**proA – Gamma-glutamyl phosphate reductase, Pseudomonas aeruginosa**

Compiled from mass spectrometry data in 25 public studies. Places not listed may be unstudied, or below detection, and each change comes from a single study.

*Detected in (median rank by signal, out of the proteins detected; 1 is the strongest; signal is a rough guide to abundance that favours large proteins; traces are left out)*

• pellicle biofilm | #320 of 1800 (1 study)
• cultured cells (Pseudomonas aeruginosa with Pseudomonas phage phiKZ) | #460 of 3000 (2 studies, 390 to 540)
• intracellular in epithelial cells (Pseudomonas aeruginosa with Homo sapiens) | #650 of 4200 (1 study)
• cultured cells | #520 of 2600 (21 studies, middle half 380 to 660)
• cultured cells (Pseudomonas aeruginosa with Pseudomonas phage WCHPA-P1) | #720 of 3400 (1 study)

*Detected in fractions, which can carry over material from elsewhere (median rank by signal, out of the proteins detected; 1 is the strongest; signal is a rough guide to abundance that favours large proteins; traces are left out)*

• cultured cells, soluble fraction | #420 of 2200 (1 study)
• cultured cells, membranes | #850 of 3600 (1 study)

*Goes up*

• Pseudomonas aeruginosa UCBPP-PA14 cells in MOPS minimal medium | nutrient-replete growth vs 48 h nitrogen starvation | 1.6x (n=4)

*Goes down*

• Pseudomonas aeruginosa clinical isolate LESB58 grown in cation-adjusted Mueller-Hinton broth | carbenicillin (4 h) vs untreated 4 h control | 1.6x (n=4)